**dml1, Protein dml1, Schizosaccharomyces pombe**

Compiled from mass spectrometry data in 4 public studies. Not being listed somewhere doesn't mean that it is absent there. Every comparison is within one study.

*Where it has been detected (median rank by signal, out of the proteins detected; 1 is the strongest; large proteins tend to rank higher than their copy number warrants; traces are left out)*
• cultured cells: rank 1700 of 3000 (2 studies, 1200 to 2100)

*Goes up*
• phosphate-free medium for 12 h vs before starvation [Schizosaccharomyces pombe whole-cell lysates]: 1.3-fold
• phosphate-free medium for 24 h vs before starvation [Schizosaccharomyces pombe whole-cell lysates]: 1.3-fold
• phosphate starvation for 12 h vs phosphate-replete medium [culture medium of Schizosaccharomyces pombe cells grown in defined synthetic medium for 12 h]: quantified only in phosphate-starved (n=3)